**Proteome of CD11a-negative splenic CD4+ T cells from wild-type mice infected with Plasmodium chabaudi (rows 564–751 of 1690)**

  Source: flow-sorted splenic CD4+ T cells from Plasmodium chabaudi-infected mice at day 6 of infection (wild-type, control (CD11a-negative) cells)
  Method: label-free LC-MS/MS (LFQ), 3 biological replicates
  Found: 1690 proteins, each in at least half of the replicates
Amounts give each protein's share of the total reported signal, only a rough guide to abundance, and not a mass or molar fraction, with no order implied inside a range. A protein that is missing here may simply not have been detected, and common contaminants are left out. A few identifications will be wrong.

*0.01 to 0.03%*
gene name	accession	protein name
Abracl	Q4KML4	Costars family protein ABRACL
Acadl	P51174	Long-chain specific acyl-CoA dehydrogenase, mitochondrial
Actl6a	Q9Z2N8	Actin-like protein 6A
Add3	Q9QYB5	Gamma-adducin
Ahsa1	Q8BK64	Activator of 90 kDa heat shock protein ATPase homolog 1
Ak2	Q9WTP6	Adenylate kinase 2, mitochondrial
Alb	P07724	Albumin
Anxa11	P97384	Annexin A11
Ap2b1	Q9DBG3	AP-2 complex subunit beta
Aprt	P08030	Adenine phosphoribosyltransferase
Arhgap1	Q5FWK3	Rho GTPase-activating protein 1
Arl6ip5	Q8R5J9	PRA1 family protein 3
Atp5pf	P97450	ATP synthase peripheral stalk subunit F6, mitochondrial
Banf1	O54962	Barrier-to-autointegration factor
Bcat2	O35855	Branched-chain-amino-acid aminotransferase, mitochondrial
Blvra	Q9CY64	Biliverdin reductase A
Btf3	Q64152	Transcription factor BTF3
Bub3	Q9WVA3	Mitotic checkpoint protein BUB3
C1qbp	O35658	Complement component 1 Q subcomponent-binding protein, mitochondrial
Cacybp	Q9CXW3	Calcyclin-binding protein
Capns1	O88456	Calpain small subunit 1
Cast	P51125	Calpastatin
Cd3e	P22646	T-cell surface glycoprotein CD3 epsilon chain
Cdc37	Q61081	Hsp90 co-chaperone Cdc37
Celf2	Q9Z0H4	CUGBP Elav-like family member 2
Chmp4b	Q9D8B3	Charged multivesicular body protein 4b
Cmas	Q99KK2	N-acylneuraminate cytidylyltransferase
Coro1c	Q9WUM4	Coronin-1C
Cpne1	Q8C166	Copine-1
Cpsf6	Q6NVF9	Cleavage and polyadenylation specificity factor subunit 6
Csnk2a1	Q60737	Casein kinase II subunit alpha
Ddx1	Q91VR5	ATP-dependent RNA helicase DDX1
Ddx46	Q569Z5	Probable ATP-dependent RNA helicase DDX46
Ddx6	P54823	Probable ATP-dependent RNA helicase DDX6
Dld	O08749	Dihydrolipoyl dehydrogenase, mitochondrial
Dnaja1	P63037	DnaJ homolog subfamily A member 1
Dnajc8	Q6NZB0	DnaJ homolog subfamily C member 8
Dock8	Q8C147	Dedicator of cytokinesis protein 8
Dynll2	Q9D0M5	Dynein light chain 2, cytoplasmic
Eif1	P48024	Eukaryotic translation initiation factor 1
Eif2s2	Q99L45	Eukaryotic translation initiation factor 2 subunit 2
Eif3c	Q8R1B4	Eukaryotic translation initiation factor 3 subunit C
Eif3d	O70194	Eukaryotic translation initiation factor 3 subunit D
Eif3i	Q9QZD9	Eukaryotic translation initiation factor 3 subunit I
Eif3l	Q8QZY1	Eukaryotic translation initiation factor 3 subunit L
Eif5	P59325	Eukaryotic translation initiation factor 5
Eif6	O55135	Eukaryotic translation initiation factor 6
Etfa	Q99LC5	Electron transfer flavoprotein subunit alpha, mitochondrial
Farsb	Q9WUA2	Phenylalanine--tRNA ligase beta subunit
Fh	P97807	Fumarate hydratase, mitochondrial
Fis1	Q9CQ92	Mitochondrial fission 1 protein
Fkbp3	Q62446	Peptidyl-prolyl cis-trans isomerase FKBP3
Fyb1	O35601	FYN-binding protein 1
G6pdx	Q00612	Glucose-6-phosphate 1-dehydrogenase X
Gatd3	Q9D172	Glutamine amidotransferase-like class 1 domain-containing protein 3, mitochondrial
Glo1	Q9CPU0	Lactoylglutathione lyase
Glrx	Q9QUH0	Glutaredoxin-1
Gltp	Q9JL62	Glycolipid transfer protein
Gnb2	P62880	Guanine nucleotide-binding protein G(I)/G(S)/G(T) subunit beta-2
Got1	P05201	Aspartate aminotransferase, cytoplasmic
Gsr	P47791	Glutathione reductase, mitochondrial
Gvin1	Q80SU7	Interferon-induced very large GTPase 1
Hba	P01942	Hemoglobin subunit alpha
Hdac1	O09106	Histone deacetylase 1
Hmgn1	P18608	Non-histone chromosomal protein HMG-14
Iigp1	Q9QZ85	Interferon-inducible GTPase 1
Ikzf1	Q03267	DNA-binding protein Ikaros
Ilf3	Q9Z1X4	Interleukin enhancer-binding factor 3
Immt	Q8CAQ8	MICOS complex subunit Mic60
Impdh2	P24547	Inosine-5'-monophosphate dehydrogenase 2
Ipo5	Q8BKC5	Importin-5
Isg15	Q64339	Ubiquitin-like protein ISG15
Ldhb	P16125	L-lactate dehydrogenase B chain
Lgals9	O08573	Galectin-9
Lrrc59	Q922Q8	Leucine-rich repeat-containing protein 59
Lsm8	Q6ZWM4	U6 snRNA-associated Sm-like protein LSm8
Map2k1	P31938	Dual specificity mitogen-activated protein kinase kinase 1
Mapk1	P63085	Mitogen-activated protein kinase 1
Mbnl1/Mbnl2	Q9JKP5	Muscleblind-like protein 1
Mcm2	P97310	DNA replication licensing factor MCM2
Mcm4	P49717	DNA replication licensing factor MCM4
Mcm5	P49718	DNA replication licensing factor MCM5
Mcm7	Q61881	DNA replication licensing factor MCM7
Mri1	Q9CQT1	Methylthioribose-1-phosphate isomerase
Mtco2	P00405	Cytochrome c oxidase subunit 2
Mthfd1	Q922D8	C-1-tetrahydrofolate synthase, cytoplasmic
Myh14	Q6URW6	Myosin-14
Nap1l1	P28656	Nucleosome assembly protein 1-like 1
Nasp	Q99MD9	Nuclear autoantigenic sperm protein
Ncbp1	Q3UYV9	Nuclear cap-binding protein subunit 1
Ndufs1	Q91VD9	NADH-ubiquinone oxidoreductase 75 kDa subunit, mitochondrial
Nsun2	Q1HFZ0	RNA cytosine C(5)-methyltransferase NSUN2
Otub1	Q7TQI3	Ubiquitin thioesterase OTUB1
Pafah1b1	P63005	Platelet-activating factor acetylhydrolase IB subunit beta
Paics	Q9DCL9	Bifunctional phosphoribosylaminoimidazole carboxylase/phosphoribosylaminoimidazole succinocarboxamide synthetase
Pcna	P17918	Proliferating cell nuclear antigen
Pdha1	P35486	Pyruvate dehydrogenase E1 component subunit alpha, somatic form, mitochondrial
Pdia4	P08003	Protein disulfide-isomerase A4
Pds5a	Q6A026	Sister chromatid cohesion protein PDS5 homolog A
Pgls	Q9CQ60	6-phosphogluconolactonase
Pgm1	Q9D0F9	Phosphoglucomutase-1
Pgm2	Q7TSV4	Phosphopentomutase
Pitpna	P53810	Phosphatidylinositol transfer protein alpha isoform
Pkn1	P70268	Serine/threonine-protein kinase N1
Plec	Q9QXS1	Plectin
Pnp	P23492	Purine nucleoside phosphorylase
Prdx4	O08807	Peroxiredoxin-4
Prep	Q9QUR6	Prolyl endopeptidase
Prkar1a	Q9DBC7	cAMP-dependent protein kinase type I-alpha regulatory subunit
Prmt1	Q9JIF0	Protein arginine N-methyltransferase 1
Psap	Q61207	Prosaposin
Psmb10	O35955	Proteasome subunit beta type-10
Psmb3	Q9R1P1	Proteasome subunit beta type-3
Psmc2	P46471	26S proteasome regulatory subunit 7
Psmc6	P62334	26S proteasome regulatory subunit 10B
Psmd1	Q3TXS7	26S proteasome non-ATPase regulatory subunit 1
Psmd11	Q8BG32	26S proteasome non-ATPase regulatory subunit 11
Psmd12	Q9D8W5	26S proteasome non-ATPase regulatory subunit 12
Psmd13	Q9WVJ2	26S proteasome non-ATPase regulatory subunit 13
Ptpa	P58389	Serine/threonine-protein phosphatase 2A activator
Puf60	Q3UEB3	Poly(U)-binding-splicing factor PUF60
Purb	O35295	Transcriptional regulator protein Pur-beta
Pygb	Q8CI94	Glycogen phosphorylase, brain form
Ranbp2	Q9ERU9	E3 SUMO-protein ligase RanBP2
Rangap1	P46061	Ran GTPase-activating protein 1
Rars1	Q9D0I9	Arginine--tRNA ligase, cytoplasmic
Rassf2	Q8BMS9	Ras association domain-containing protein 2
Rbbp7	Q60973	Histone-binding protein RBBP7
Rbm25	B2RY56	RNA-binding protein 25
Rbm39	Q8VH51	RNA-binding protein 39
Rbm8a	Q9CWZ3	RNA-binding protein 8A
Rigi	Q6Q899	Antiviral innate immune response receptor RIG-I
Rpa1	Q8VEE4	Replication protein A 70 kDa DNA-binding subunit
Rpl10/Rpl10l	Q6ZWV3	Large ribosomal subunit protein uL16
Rpl34	Q9D1R9	Large ribosomal subunit protein eL34
Rpl35a	O55142	Large ribosomal subunit protein eL33
Rpl36a	P83882	Large ribosomal subunit protein eL42
Rpl37a	P61514	Large ribosomal subunit protein eL43
Rpl38	Q9JJI8	Large ribosomal subunit protein eL38
Rpn2	Q9DBG6	Dolichyl-diphosphooligosaccharide--protein glycosyltransferase subunit 2
Rps23	P62267	Small ribosomal subunit protein uS12
Rtcb	Q99LF4	RNA-splicing ligase RtcB homolog
Ruvbl2	Q9WTM5	RuvB-like 2
S100a11	P50543	Protein S100-A11
Sae1	Q9R1T2	SUMO-activating enzyme subunit 1
Sart3	Q9JLI8	Spliceosome associated factor 3, U4/U6 recycling protein
Satb1	Q60611	DNA-binding protein SATB1
Sec22b	O08547	Vesicle-trafficking protein SEC22b
Sf3b4	Q8QZY9	Splicing factor 3B subunit 4
Sh2d1a	O88890	SH2 domain-containing protein 1A
Sh3bp1	P55194	SH3 domain-binding protein 1
Shmt2	Q9CZN7	Serine hydroxymethyltransferase, mitochondrial
Slc25a11	Q9CR62	Mitochondrial 2-oxoglutarate/malate carrier protein
Slc25a4	P48962	ADP/ATP translocase 1
Slfn5	Q8CBA2	Schlafen family member 5
Smarcc2	Q6PDG5	SWI/SNF complex subunit SMARCC2
Smc3	Q9CW03	Structural maintenance of chromosomes protein 3
Snrnp40	Q6PE01	U5 small nuclear ribonucleoprotein 40 kDa protein
Snrpa	Q62189	U1 small nuclear ribonucleoprotein A
Snrpa1	P57784	U2 small nuclear ribonucleoprotein A'
Snrpb/Snrpn	P27048	Small nuclear ribonucleoprotein-associated protein B
Snx2	Q9CWK8	Sorting nexin-2
Srrt	Q99MR6	Serrate RNA effector molecule homolog
Srsf5	O35326	Serine/arginine-rich splicing factor 5
Stat5a	P42230	Signal transducer and activator of transcription 5A
Sting1	Q3TBT3	Stimulator of interferon genes protein
Stk10	O55098	Serine/threonine-protein kinase 10
Stk24	Q99KH8	Serine/threonine-protein kinase 24
Suclg2	Q9Z2I8	Succinate--CoA ligase [GDP-forming] subunit beta, mitochondrial
Tanc2	A2A690	Protein TANC2
Thumpd1	Q99J36	THUMP domain-containing protein 1
Tmod3	Q9JHJ0	Tropomodulin-3
Tnfaip8l2	Q9D8Y7	Tumor necrosis factor alpha-induced protein 8-like protein 2
Top2a	Q01320	DNA topoisomerase 2-alpha
Tor1aip1	Q921T2	Torsin-1A-interacting protein 1
Tpm4	Q6IRU2	Tropomyosin alpha-4 chain
Tpp2	Q64514	Tripeptidyl-peptidase 2
Tsn	Q62348	Translin
Ttll12	Q3UDE2	Tubulin--tyrosine ligase-like protein 12
Ube2v1/Ube2v2	Q9CZY3	Ubiquitin-conjugating enzyme E2 variant 1
Uchl3/Uchl4	Q9JKB1	Ubiquitin carboxyl-terminal hydrolase isozyme L3
Uggt1	Q6P5E4	UDP-glucose:glycoprotein glucosyltransferase 1
Uqcrfs1	Q9CR68	Cytochrome b-c1 complex subunit Rieske, mitochondrial
Usp7	Q6A4J8	Ubiquitin carboxyl-terminal hydrolase 7
Vps35	Q9EQH3	Vacuolar protein sorting-associated protein 35
Vrk1	Q80X41	Serine/threonine-protein kinase VRK1
Xrn2	Q9DBR1	5'-3' exoribonuclease 2
Zyx	Q62523	Zyxin